== Mus musculus Leucine-rich repeat-containing protein 17 (Lrrc17) [Q9CXD9] ==

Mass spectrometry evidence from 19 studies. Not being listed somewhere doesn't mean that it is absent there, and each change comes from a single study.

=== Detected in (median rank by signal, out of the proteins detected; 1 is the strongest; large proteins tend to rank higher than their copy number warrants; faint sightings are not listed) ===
• thoracic aorta  rank 470 of 7900 (1 study)
• aorta  rank 730 of 4000 (4 studies, 520 to 3300)
• aortic root  rank 630 of 2400 (1 study)
• back skin  rank 1000 of 3600 (1 study)
• subcutaneous white adipose tissue  rank 2400 of 6900 (2 studies, 1200 to 3500)
• epididymal white adipose tissue  rank 3100 of 6100 (2 studies, 2500 to 3800)
• diaphragm  rank 3900 of 6100 (1 study)
• stomach  rank 4600 of 7100 (1 study)
• muscle stem cells  rank 4700 of 6900 (1 study)
• ovary  rank 5200 of 7900 (1 study)

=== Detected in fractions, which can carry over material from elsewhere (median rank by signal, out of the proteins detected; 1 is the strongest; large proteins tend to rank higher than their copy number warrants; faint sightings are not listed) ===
• MC3T3-E1 cells, matrix vesicles  rank 52 of 1600 (1 study)
• dermal fibroblasts, extracellular matrix  rank 58 of 250 (1 study)

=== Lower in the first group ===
• angiotensin II infusion vs no angiotensin II, in control mice — whole aorta of Srf-floxed mice treated with tamoxifen — 1.9-fold (n=6)
• DSS colitis day 80 vs healthy — decellularized extracellular matrix of colon from mice — 2.9-fold (n=5)
• bleomycin-induced fibrosis at day 28 vs healthy day 0 — lung tissue of mice — 1.9-fold (n=4)
• day 21 vs day 7 of osteogenic differentiation — matrix vesicles isolated from extracellular matrix of MC3T3-E1 mouse osteoblast cultures — 1.7-fold (n=3)
• high-fat diet vs control diet — subcutaneous white adipose tissue of adult male C57BL/6 mice — 2.1-fold (n=6)
• smooth muscle-specific LRP1 knockout vs wild type — superior mesenteric artery of 14-week-old mice — 1.5-fold (n=4)